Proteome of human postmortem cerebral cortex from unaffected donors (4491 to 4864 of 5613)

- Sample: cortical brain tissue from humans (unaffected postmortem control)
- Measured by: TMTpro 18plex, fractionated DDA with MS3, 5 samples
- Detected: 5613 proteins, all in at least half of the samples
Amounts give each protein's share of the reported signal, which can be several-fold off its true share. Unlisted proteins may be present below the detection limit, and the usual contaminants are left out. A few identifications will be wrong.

gene_name	name	abundance (ppm)
FCGRT	IgG receptor FcRn large subunit p51	5.1
MTHFD1L	Monofunctional C1-tetrahydrofolate synthase, mitochondrial	5.1
MAP2K7	Dual specificity mitogen-activated protein kinase kinase 7	5.1
TMEM63C	Osmosensitive cation channel TMEM63C	5.1
MT-ND5	NADH-ubiquinone oxidoreductase chain 5	5.1
CA10	Carbonic anhydrase-related protein 10	5
ABCD2	ATP-binding cassette sub-family D member 2	5
C7orf25	UPF0415 protein C7orf25	5
NUDT12	NAD-capped RNA hydrolase NUDT12	5
RHOT2	Mitochondrial Rho GTPase 2	5
SLIT1	Slit homolog 1 protein	5
TMEM120A	Transmembrane protein 120A	5
DNAJC10	DnaJ homolog subfamily C member 10	5
AP1S2	AP-1 complex subunit sigma-2	5
PIP4P1	Type 1 phosphatidylinositol 4,5-bisphosphate 4-phosphatase	5
CPQ	Carboxypeptidase Q	5
EPB41L5	Band 4.1-like protein 5	5
MRPL57	Large ribosomal subunit protein mL63	5
FGF2	Fibroblast growth factor 2	5
CSTF2	Cleavage stimulation factor subunit 2	5
ACOX3	Peroxisomal acyl-coenzyme A oxidase 3	5
LDB3	LIM domain-binding protein 3	5
GIPC1	PDZ domain-containing protein GIPC1	5
MRPL33	Large ribosomal subunit protein bL33m	4.9
FCSK	L-fucose kinase	4.9
COLGALT1	Procollagen galactosyltransferase 1	4.9
TXNDC9	Thioredoxin domain-containing protein 9	4.9
ZNF622	Cytoplasmic 60S subunit biogenesis factor ZNF622	4.9
BBS2	BBSome complex member BBS2	4.9
STK4	Serine/threonine-protein kinase 4	4.9
QRSL1	Glutamyl-tRNA(Gln) amidotransferase subunit A, mitochondrial	4.9
PORCN	Protein-serine O-palmitoleoyltransferase porcupine	4.9
GLS2	Glutaminase liver isoform, mitochondrial	4.9
SMG1	Serine/threonine-protein kinase SMG1	4.9
ENTPD2	Ectonucleoside triphosphate diphosphohydrolase 2	4.9
CD2AP	CD2-associated protein	4.9
MEF2C	Myocyte-specific enhancer factor 2C	4.9
STOX1	Storkhead-box protein 1	4.9
EPB41L4B	Band 4.1-like protein 4B	4.8
CNN2	Calponin-2	4.8
HDHD5	Haloacid dehalogenase-like hydrolase domain-containing 5	4.8
PBLD	Phenazine biosynthesis-like domain-containing protein	4.8
FDX2	Ferredoxin-2, mitochondrial	4.8
SMAD4	Mothers against decapentaplegic homolog 4	4.8
PIK3C2A	Phosphatidylinositol 4-phosphate 3-kinase C2 domain-containing subunit alpha	4.8
IVNS1ABP	Influenza virus NS1A-binding protein	4.8
DNAH1	Dynein axonemal heavy chain 1	4.8
CHERP	Calcium homeostasis endoplasmic reticulum protein	4.8
APOM	Apolipoprotein M	4.8
ARMCX2	Armadillo repeat-containing X-linked protein 2	4.8
UBE2G1	Ubiquitin-conjugating enzyme E2 G1	4.8
PHF5A	PHD finger-like domain-containing protein 5A	4.8
BAD	Bcl2-associated agonist of cell death	4.8
LEMD2	LEM domain-containing protein 2	4.7
VKORC1L1	Vitamin K epoxide reductase complex subunit 1-like protein 1	4.7
COBLL1	Cordon-bleu protein-like 1	4.7
DDX25	ATP-dependent RNA helicase DDX25	4.7
CPSF7	Cleavage and polyadenylation specificity factor subunit 7	4.7
PANX1	Pannexin-1	4.7
PLGRKT	Plasminogen receptor (KT)	4.7
SGPL1	Sphingosine-1-phosphate lyase 1	4.7
DGKH	Diacylglycerol kinase eta	4.7
CMPK2	UMP-CMP kinase 2, mitochondrial	4.7
RIN1	Ras and Rab interactor 1	4.7
CYBRD1	Plasma membrane ascorbate-dependent reductase CYBRD1	4.7
RMND5A	E3 ubiquitin-protein transferase RMND5A	4.7
CNNM1	Metal transporter CNNM1	4.7
ALDOB	Fructose-bisphosphate aldolase B	4.7
HTR2A	5-hydroxytryptamine receptor 2A	4.7
PAXX	Protein PAXX	4.7
COA4	Cytochrome c oxidase assembly factor 4 homolog, mitochondrial	4.6
JPH3	Junctophilin-3	4.6
MOCS1	Molybdenum cofactor biosynthesis protein 1	4.6
HLA-C	HLA class I histocompatibility antigen, C alpha chain	4.6
LXN	Latexin	4.6
SHMT1	Serine hydroxymethyltransferase, cytosolic	4.6
INPP5K	Inositol polyphosphate 5-phosphatase K	4.6
IGSF1	Immunoglobulin superfamily member 1	4.6
ZNF512	Zinc finger protein 512	4.6
CIAO3	Cytosolic iron-sulfur assembly component 3	4.6
PPP1R11	E3 ubiquitin-protein ligase PPP1R11	4.6
CTSL	Procathepsin L	4.6
SLC12A6	Solute carrier family 12 member 6	4.6
NCOA5	Nuclear receptor coactivator 5	4.6
C1R	Complement C1r subcomponent	4.6
YIPF5	Protein YIPF5	4.5
NLGN1	Neuroligin-1	4.5
CPOX	Oxygen-dependent coproporphyrinogen-III oxidase, mitochondrial	4.5
CFAP54	Cilia- and flagella-associated protein 54	4.5
NGLY1	Peptide-N(4)-(N-acetyl-beta-glucosaminyl)asparagine amidase	4.5
COG1	Conserved oligomeric Golgi complex subunit 1	4.5
GYG2	Glycogenin-2	4.5
GOLM2	Protein GOLM2	4.5
ATG101	Autophagy-related protein 101	4.5
SFXN4	Sideroflexin-4	4.5
GPC5	Glypican-5	4.5
STON2	Stonin-2	4.5
SLC8A3	Sodium/calcium exchanger 3	4.5
NEXN	Nexilin	4.5
WDR5	WD repeat-containing protein 5	4.5
ENC1	Ectoderm-neural cortex protein 1	4.5
GRAMD4	GRAM domain-containing protein 4	4.5
TMSB15C/TMSB15B/TMSB15A	Thymosin beta-15C	4.4
NUP88	Nuclear pore complex protein Nup88	4.4
MYCBP	c-Myc-binding protein	4.4
HCN2	Potassium/sodium hyperpolarization-activated cyclic nucleotide-gated channel 2	4.4
MRI1	Methylthioribose-1-phosphate isomerase	4.4
PACSIN3	Protein kinase C and casein kinase substrate in neurons protein 3	4.4
RNF141	RING finger protein 141	4.4
TMEM9	Proton-transporting V-type ATPase complex assembly regulator TMEM9	4.4
ANO3	Anoctamin-3	4.4
SYT13	Synaptotagmin-13	4.4
IFT25	Intraflagellar transport protein 25 homolog	4.4
ALDH16A1	Aldehyde dehydrogenase family 16 member A1	4.4
PIANP	PILR alpha-associated neural protein	4.4
SAT2	Thialysine N-epsilon-acetyltransferase	4.4
RNPS1	RNA-binding protein with serine-rich domain 1	4.4
CCDC85A	Coiled-coil domain-containing protein 85A	4.4
TRAF6	TNF receptor-associated factor 6	4.4
PMEL	Melanocyte protein PMEL	4.4
HMGB2	High mobility group protein B2	4.4
DR1	Protein Dr1	4.4
GPRASP2	G-protein coupled receptor-associated sorting protein 2	4.4
EIF4E2	Eukaryotic translation initiation factor 4E type 2	4.4
RBM17	Splicing factor 45	4.3
L3HYPDH	Trans-3-hydroxy-L-proline dehydratase	4.3
TENM2	Teneurin-2	4.3
PPIP5K1	Inositol hexakisphosphate and diphosphoinositol-pentakisphosphate kinase 1	4.3
OSBPL3	Oxysterol-binding protein-related protein 3	4.3
PDXDC1	Pyridoxal-dependent decarboxylase domain-containing protein 1	4.3
UNC119B	Protein unc-119 homolog B	4.3
TIA1	Cytotoxic granule associated RNA binding protein TIA1	4.3
XPNPEP3	Xaa-Pro aminopeptidase 3	4.3
RETREG3	Reticulophagy regulator 3	4.3
RIPOR1	Rho family-interacting cell polarization regulator 1	4.3
CNOT2	CCR4-NOT transcription complex subunit 2	4.3
EIF2B4	Translation initiation factor eIF2B subunit delta	4.3
OXA1L	Mitochondrial inner membrane protein OXA1L	4.3
CSPG4	Chondroitin sulfate proteoglycan 4	4.3
BTN3A3	Butyrophilin subfamily 3 member A3	4.2
SERINC1	Serine incorporator 1	4.2
SDHAF2	Succinate dehydrogenase assembly factor 2, mitochondrial	4.2
FER	Tyrosine-protein kinase Fer	4.2
CNTNAP4	Contactin-associated protein-like 4	4.2
WSB2	WD repeat and SOCS box-containing protein 2	4.2
ATG9A	Autophagy-related protein 9A	4.2
HECTD3	E3 ubiquitin-protein ligase HECTD3	4.2
PLAAT3	Phospholipase A and acyltransferase 3	4.2
MT-ND4	NADH-ubiquinone oxidoreductase chain 4	4.2
ICAM1	Intercellular adhesion molecule 1	4.2
EHHADH	Peroxisomal bifunctional enzyme	4.2
PRRC1	Protein PRRC1	4.2
SRSF11	Serine/arginine-rich splicing factor 11	4.2
RAP2C	Ras-related protein Rap-2c	4.2
SGCE	Epsilon-sarcoglycan	4.2
GNA12	Guanine nucleotide-binding protein subunit alpha-12	4.2
PRRC2B	Protein PRRC2B	4.2
KCTD4	BTB/POZ domain-containing protein KCTD4	4.2
RTN4R	Reticulon-4 receptor	4.2
USP35	Ubiquitin carboxyl-terminal hydrolase 35	4.2
DCK	Deoxycytidine kinase	4.2
PCBD2	Pterin-4-alpha-carbinolamine dehydratase 2	4.2
SC5D	Lathosterol oxidase	4.1
TFCP2	Alpha-globin transcription factor CP2	4.1
SCIN	Scinderin	4.1
GNPAT	Dihydroxyacetone phosphate acyltransferase	4.1
PDZD8	PDZ domain-containing protein 8	4.1
ZFYVE19	Abscission/NoCut checkpoint regulator	4.1
MRPS18B	Small ribosomal subunit protein mS40	4.1
LIN7B	Protein lin-7 homolog B	4.1
JPT2	Jupiter microtubule associated homolog 2	4.1
TMEFF1	Tomoregulin-1	4.1
SCLY	Selenocysteine lyase	4.1
PGK2	Phosphoglycerate kinase 2	4.1
SNRPB2	U2 small nuclear ribonucleoprotein B''	4.1
LRRC73	Leucine-rich repeat-containing protein 73	4.1
PGM5	Phosphoglucomutase-like protein 5	4.1
NRSN1	Neurensin-1	4.1
MAVS	Mitochondrial antiviral-signaling protein	4.1
FERMT3	Fermitin family homolog 3	4.1
FHL5	Four and a half LIM domains protein 5	4.1
MCTP1	Multiple C2 and transmembrane domain-containing protein 1	4.1
SPATA2	Spermatogenesis-associated protein 2	4.1
SEC24A	Protein transport protein Sec24A	4.1
CD109	CD109 antigen	4.1
C9orf72	Guanine nucleotide exchange factor C9orf72	4.1
ZFAND2B	AN1-type zinc finger protein 2B	4
OSBPL9	Oxysterol-binding protein-related protein 9	4
NSG2	Neuronal vesicle trafficking-associated protein 2	4
TMCO1	Calcium load-activated calcium channel	4
PNKD	Probable thioesterase PNKD	4
LARP6	La-related protein 6	4
INPPL1	Phosphatidylinositol 3,4,5-trisphosphate 5-phosphatase 2	4
TCERG1	Transcription elongation regulator 1	4
MZT2B/MZT2A	Mitotic-spindle organizing protein 2B	4
BHMT	Betaine--homocysteine S-methyltransferase 1	4
ARK2N	Protein ARK2N	4
PIK3CA	Phosphatidylinositol 4,5-bisphosphate 3-kinase catalytic subunit alpha isoform	4
TGFB1I1	Transforming growth factor beta-1-induced transcript 1 protein	4
POMGNT2	Protein O-linked-mannose beta-1,4-N-acetylglucosaminyltransferase 2	4
SLC12A4	Solute carrier family 12 member 4	4
AKR1C2	Aldo-keto reductase family 1 member C2	4
IGKV1D-39/IGKV1-39/IGKV1-12/…	Immunoglobulin kappa variable 1D-39	4
DNAJB5	DnaJ homolog subfamily B member 5	4
BORCS8	BLOC-1-related complex subunit 8	4
SPECC1L	Cytospin-A	3.9
MAP3K20	Mitogen-activated protein kinase kinase kinase 20	3.9
RASGRP2	RAS guanyl-releasing protein 2	3.9
DSP	Desmoplakin	3.9
SMARCE1	SWI/SNF-related matrix-associated actin-dependent regulator of chromatin subfamily E member 1	3.9
LSM14B	Protein LSM14 homolog B	3.9
LARP4B	La-related protein 4B	3.9
RNF114	E3 ubiquitin-protein ligase RNF114	3.9
FBXO22	F-box only protein 22	3.9
UGDH	UDP-glucose 6-dehydrogenase	3.9
DDX19B	ATP-dependent RNA helicase DDX19B	3.9
NYAP2	Neuronal tyrosine-phosphorylated phosphoinositide-3-kinase adapter 2	3.9
PTPRJ	Receptor-type tyrosine-protein phosphatase eta	3.9
TCEAL1	Transcription elongation factor A protein-like 1	3.9
SARDH	Sarcosine dehydrogenase, mitochondrial	3.9
CMTM4	CKLF-like MARVEL transmembrane domain-containing protein 4	3.9
FOXRED1	FAD-dependent oxidoreductase domain-containing protein 1	3.8
MICALL1	MICAL-like protein 1	3.8
IGLV1-47/IGLV1-44	Immunoglobulin lambda variable 1-47	3.8
PSPH	Phosphoserine phosphatase	3.8
MRPL32	Large ribosomal subunit protein bL32m	3.8
SLC29A1	Equilibrative nucleoside transporter 1	3.8
CCDC28A	Coiled-coil domain-containing protein 28A	3.8
RBFOX3	RNA binding protein fox-1 homolog 3	3.8
FPGT	Fucose-1-phosphate guanylyltransferase	3.8
PHF3	PHD finger protein 3	3.8
CPNE9	Copine-9	3.8
SIPA1L3	Signal-induced proliferation-associated 1-like protein 3	3.8
TYMP	Thymidine phosphorylase	3.8
TRIAP1	TP53-regulated inhibitor of apoptosis 1	3.8
PSMB9	Proteasome subunit beta type-9	3.8
SAMD4B	Protein Smaug homolog 2	3.8
TRUB1	Pseudouridylate synthase TRUB1	3.8
MRPS10	Small ribosomal subunit protein uS10m	3.8
MGST1	Microsomal glutathione S-transferase 1	3.8
SENP8	Sentrin-specific protease 8	3.8
HDDC3	Guanosine-3',5'-bis(diphosphate) 3'-pyrophosphohydrolase MESH1	3.8
MRPS34	Small ribosomal subunit protein mS34	3.8
CDH18	Cadherin-18	3.8
HM13	Signal peptide peptidase	3.7
SBF2	Myotubularin-related protein 13	3.7
PPP4C	Serine/threonine-protein phosphatase 4 catalytic subunit	3.7
FOLR2	Folate receptor beta	3.7
GALNT2	Polypeptide N-acetylgalactosaminyltransferase 2	3.7
SLC25A36	Solute carrier family 25 member 36	3.7
STK3	Serine/threonine-protein kinase 3	3.7
TMCC2	Transmembrane and coiled-coil domains protein 2	3.7
ITIH3	Inter-alpha-trypsin inhibitor heavy chain H3	3.7
F12	Coagulation factor XII	3.7
NPDC1	Neural proliferation differentiation and control protein 1	3.7
PROS1	Vitamin K-dependent protein S	3.7
NPEPL1	Probable aminopeptidase NPEPL1	3.7
ZC3H7A	Zinc finger CCCH domain-containing protein 7A	3.6
SH2B1	SH2B adapter protein 1	3.6
MMRN2	Multimerin-2	3.6
ACOT2	Acyl-coenzyme A thioesterase 2, mitochondrial	3.6
JAKMIP3	Janus kinase and microtubule-interacting protein 3	3.6
EFNB1	Ephrin-B1	3.6
CFHR1	Complement factor H-related protein 1	3.6
RASA3	Ras GTPase-activating protein 3	3.6
RIMS2	Regulating synaptic membrane exocytosis protein 2	3.6
SLC24A4	Sodium/potassium/calcium exchanger 4	3.6
DNAJC12	DnaJ homolog subfamily C member 12	3.6
PLLP	Plasmolipin	3.6
GTPBP10	GTP-binding protein 10	3.6
ADH1A	Alcohol dehydrogenase 1A	3.6
SNX7	Sorting nexin-7	3.6
PIGK	GPI-anchor transamidase	3.6
RSF1	Remodeling and spacing factor 1	3.6
SPRYD7	SPRY domain-containing protein 7	3.5
THEM4	Acyl-coenzyme A thioesterase THEM4	3.5
PLCB3	1-phosphatidylinositol 4,5-bisphosphate phosphodiesterase beta-3	3.5
SLC6A7	Sodium-dependent proline transporter	3.5
GAR1	H/ACA ribonucleoprotein complex subunit 1	3.5
ECM1	Extracellular matrix protein 1	3.5
CPT1C	Palmitoyl thioesterase CPT1C	3.5
LSM1	U6 snRNA-associated Sm-like protein LSm1	3.5
GALNT17	Polypeptide N-acetylgalactosaminyltransferase 17	3.5
ZNF326	DBIRD complex subunit ZNF326	3.5
CNOT4	CCR4-NOT transcription complex subunit 4	3.5
ADHFE1	Hydroxyacid-oxoacid transhydrogenase, mitochondrial	3.5
SPIN1/SPIN3	Spindlin-1	3.5
NMRK1	Nicotinamide riboside kinase 1	3.5
GRAMD2B	GRAM domain-containing protein 2B	3.5
DPY19L1	Protein C-mannosyl-transferase DPY19L1	3.5
SVOP	Synaptic vesicle 2-related protein	3.5
IFT140	Intraflagellar transport protein 140 homolog	3.5
UPF3B	Regulator of nonsense transcripts 3B	3.4
ABHD17C	Alpha/beta hydrolase domain-containing protein 17C	3.4
ADGRL2	Adhesion G protein-coupled receptor L2	3.4
COQ7	NADPH-dependent 3-demethoxyubiquinone 3-hydroxylase, mitochondrial	3.4
FAM118B	Protein FAM118B	3.4
TOMM6	Mitochondrial import receptor subunit TOM6 homolog	3.4
WDR45	WD repeat domain phosphoinositide-interacting protein 4	3.4
MFSD6	Major facilitator superfamily domain-containing protein 6	3.4
TMEM106B	Transmembrane protein 106B	3.4
LRRC8C	Volume-regulated anion channel subunit LRRC8C	3.4
BRD4	Bromodomain-containing protein 4	3.4
UNC45A	Protein unc-45 homolog A	3.4
OXSM	3-oxoacyl-[acyl-carrier-protein] synthase, mitochondrial	3.4
C19orf53	Leydig cell tumor 10 kDa protein homolog	3.4
SERPINA6	Corticosteroid-binding globulin	3.4
WASHC3	WASH complex subunit 3	3.4
COMMD4	COMM domain-containing protein 4	3.4
FAM234B	Protein FAM234B	3.4
SCD	Stearoyl-CoA desaturase	3.4
CHCHD7	Coiled-coil-helix-coiled-coil-helix domain-containing protein 7	3.4
MEMO1	Protein MEMO1	3.4
EMC3	ER membrane protein complex subunit 3	3.3
OXLD1	Oxidoreductase-like domain-containing protein 1	3.3
GRAMD1B	Protein Aster-B	3.3
SCN1A	Sodium channel protein type 1 subunit alpha	3.3
EFNB3	Ephrin-B3	3.3
DACT3	Dapper homolog 3	3.3
TIMM23B/TIMM23	Mitochondrial import inner membrane translocase subunit Tim23B	3.3
PSME3IP1	PSME3-interacting protein	3.3
ABCA3	Phospholipid-transporting ATPase ABCA3	3.3
FGFR3	Fibroblast growth factor receptor 3	3.3
DDX39A	ATP-dependent RNA helicase DDX39A	3.3
RCSD1	CapZ-interacting protein	3.3
SHPK	Sedoheptulokinase	3.2
DHRS1	Dehydrogenase/reductase SDR family member 1	3.2
LDAH	Lipid droplet-associated hydrolase	3.2
SYTL2	Synaptotagmin-like protein 2	3.2
DCUN1D3	DCN1-like protein 3	3.2
TNS2	Tensin-2	3.2
ACBD5	Acyl-CoA-binding domain-containing protein 5	3.2
HSPA1L	Heat shock 70 kDa protein 1-like	3.2
ARL14EPL	ARL14 effector protein-like	3.2
GADD45GIP1	Large ribosomal subunit protein mL64	3.2
HERC1	Probable E3 ubiquitin-protein ligase HERC1	3.2
TAP2	Antigen peptide transporter 2	3.2
PRKAG2	5'-AMP-activated protein kinase subunit gamma-2	3.2
MUC19	Mucin-19	3.2
DHODH	Dihydroorotate dehydrogenase (quinone), mitochondrial	3.2
RAB28	Ras-related protein Rab-28	3.2
FAM50A	Protein FAM50A	3.2
SMOC1	SPARC-related modular calcium-binding protein 1	3.2
VIP	VIP peptides	3.2
BCL2L1	Bcl-2-like protein 1	3.2
GOLGA2	Golgin subfamily A member 2	3.2
HOMER3	Homer protein homolog 3	3.2
TP53I11	Tumor protein p53-inducible protein 11	3.2
CDC27	Cell division cycle protein 27 homolog	3.1
MRPL17	Large ribosomal subunit protein bL17m	3.1
PTER	N-acetyltaurine hydrolase	3.1
TMEFF2	Tomoregulin-2	3.1
HDAC4	Histone deacetylase 4	3.1
MRPS15	Small ribosomal subunit protein uS15m	3.1
APOL1	Apolipoprotein L1	3.1
URM1	Ubiquitin-related modifier 1	3.1
BTD	Biotinidase	3.1
C15orf40	UPF0235 protein C15orf40	3.1
FOCAD	Focadhesin	3.1
CSTF3	Cleavage stimulation factor subunit 3	3.1
ANTXR1	Anthrax toxin receptor 1	3.1
MRPL10	Large ribosomal subunit protein uL10m	3.1
ITGA3	Integrin alpha-3	3.1
CCDC14	Coiled-coil domain-containing protein 14	3.1
CYGB	Cytoglobin	3.1
CFDP1	Craniofacial development protein 1	3
MKRN2	E3 ubiquitin-protein ligase makorin-2	3
CDH4	Cadherin-4	3
PPP1R13B	Apoptosis-stimulating of p53 protein 1	3
TMED5	Transmembrane emp24 domain-containing protein 5	3
CD36	Platelet glycoprotein 4	3
GLUD2	Glutamate dehydrogenase 2, mitochondrial	3
MAEA	E3 ubiquitin-protein transferase MAEA	3
PJA2	E3 ubiquitin-protein ligase Praja-2	3